Title: LOC100501272 (Phospho-2-dehydro-3-deoxyheptonate aldolase) in Zea mays [A0A1D6F1X1]

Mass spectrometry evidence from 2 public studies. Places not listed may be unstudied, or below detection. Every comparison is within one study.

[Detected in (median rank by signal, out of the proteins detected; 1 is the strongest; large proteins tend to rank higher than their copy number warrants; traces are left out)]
root — #1100 of 2200 (1 study)
leaf — #930 of 1500 (1 study)

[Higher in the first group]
leaves of popcorn maize seedlings of the osmotic-sensitive inbred line 1877-3; PEG osmotic stress vs control in sensitive line: 2.1-fold (n=3)